== Bacillus subtilis cspB, Cold shock protein CspB ==

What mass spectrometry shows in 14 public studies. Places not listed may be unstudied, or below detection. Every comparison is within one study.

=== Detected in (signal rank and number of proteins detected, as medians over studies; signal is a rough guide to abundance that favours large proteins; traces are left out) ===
- pellicle biofilm	no. 140 of 2500 (1 study)
- cultured cells	no. 170 of 1600 (8 studies, middle half 12 to 240)
- spores and germinating cells	no. 230 of 1500 (1 study)
- spores	no. 390 of 1500 (2 studies, 72 to 700)

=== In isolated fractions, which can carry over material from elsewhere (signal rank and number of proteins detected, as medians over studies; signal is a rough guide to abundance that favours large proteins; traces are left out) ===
- cultured cells, culture medium	no. 6 of 1300 (1 study)
- cultured cells, cytosol	no. 12 of 1100 (1 study)

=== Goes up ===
- Bacillus subtilis PY79 cells with clean deletion of rsbRA-rsbS and all other stressosome components; 3% ethanol (60 min) vs untreated, in stressosome deletion strain: 1.6-fold (n=3)
- Bacillus subtilis PY79 cells with stop codons in rsbRA and rsbS and deletion of other stressosome components; 3% ethanol (60 min) vs untreated, in rsbRA/rsbS stop-codon strain: 2.9-fold (n=3)

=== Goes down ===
- Bacillus subtilis cultures grown in LB medium at 37 °C; 60 min at 54 °C vs before heat shock, wild type: 4.5-fold (n=3)
- pellicle biofilm of Bacillus subtilis NCIB 3610; 20 h vs 8 h of biofilm growth: 2.4-fold (n=3)
- pellicle biofilm of Bacillus subtilis NCIB 3610; 32 h vs 8 h of biofilm growth: 2.8-fold (n=3)